Hypsibius exemplaris BV898_03318 (Vacuolar protein sorting-associated protein 13A)

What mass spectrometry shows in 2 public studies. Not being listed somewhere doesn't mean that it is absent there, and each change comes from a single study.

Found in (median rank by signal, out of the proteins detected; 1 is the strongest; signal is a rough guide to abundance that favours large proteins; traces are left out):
* whole body — no. 74 of 2000 (1 study)
* whole organism — no. 300 of 2700 (1 study)

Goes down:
* 500 Gy gamma irradiation with 18 h recovery vs untreated, in whole adult Hypsibius exemplaris tardigrades: 1.6-fold (n=3)